**sb:cb283 (Uncharacterized protein LOC767682) in Danio rerio**

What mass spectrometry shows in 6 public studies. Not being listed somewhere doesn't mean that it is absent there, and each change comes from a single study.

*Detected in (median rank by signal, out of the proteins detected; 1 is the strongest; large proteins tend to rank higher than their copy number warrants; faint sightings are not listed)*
- gastrointestinal tract; no. 38 of 1700 (1 study)
- gut; no. 110 of 480 (1 study)
- liver; no. 570 of 3000 (2 studies, 460 to 680)
- embryo; no. 470 of 1500 (1 study)
- PAC2 cells; no. 1000 of 6400 (1 study)

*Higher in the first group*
- day 28 (late stationary phase) vs day 4 (early exponential phase), in zebrafish PAC2 embryonic cell line cultured cells: 1.5× (n=3)